## Pseudomonas aeruginosa Large ribosomal subunit protein uL24 (rplX)

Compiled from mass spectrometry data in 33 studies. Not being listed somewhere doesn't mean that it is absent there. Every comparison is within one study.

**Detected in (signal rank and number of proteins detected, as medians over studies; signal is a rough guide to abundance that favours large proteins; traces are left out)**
  cultured cells (Pseudomonas aeruginosa with Pseudomonas phage WCHPA-P1) | #12 of 3400 (1 study)
  intracellular in epithelial cells (Pseudomonas aeruginosa with Homo sapiens) | #42 of 4200 (1 study)
  cultured cells (Pseudomonas aeruginosa with Pseudomonas phage phiKZ) | #78 of 3000 (2 studies, 57 to 98)
  cultured cells | #94 of 2300 (22 studies, middle half 52 to 210)
  pellicle biofilm | #760 of 1800 (1 study)

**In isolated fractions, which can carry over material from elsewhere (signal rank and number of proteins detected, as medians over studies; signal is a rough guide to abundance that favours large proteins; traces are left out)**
  cultured cells, soluble fraction | #9 of 2200 (1 study)
  cultured cells, membranes | #80 of 2000 (2 studies, 75 to 84)
  cultured cells, cell surface | #100 of 930 (1 study)
  cultured cells, extracellular vesicles | #170 of 1500 (2 studies, 30 to 320)

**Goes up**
  Pseudomonas aeruginosa PA14 cultures | SsoPox W263I lactonase vs inactive SsoPox 5A8 | 4.3-fold (n=4)
  Pseudomonas aeruginosa PA14 cultures | SsoPox W263I plus GcL lactonases vs inactive SsoPox 5A8 | 3.2-fold (n=4)
  Pseudomonas aeruginosa UCBPP-PA14 cells in MOPS minimal medium | nutrient-replete growth vs 48 h nitrogen starvation | 5.3-fold (n=4)
  Pseudomonas aeruginosa PAO1 cells | 10 µM D3 vs DMSO | 1.6-fold (n=4)

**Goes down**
  Pseudomonas aeruginosa PA14 liquid cultures | 6 h vs 1 h of growth | 1.8-fold (n=4)
  Pseudomonas aeruginosa PA14 liquid cultures | 10 h vs 1 h of growth | 2-fold (n=4)

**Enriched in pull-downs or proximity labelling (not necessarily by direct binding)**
  probe-labelled, biotin-enriched proteins from Pseudomonas aeruginosa PAO1 cells | heme probe IW02 vs DMSO | 3.3-fold (n=4)
  pull-downs from Pseudomonas aeruginosa PAO1 lysate with immobilized DXPS-ABP 1 adducts | DXPS-ABP 1 adduct pull-down vs biotin control | 2-fold (n=3, technical repeats)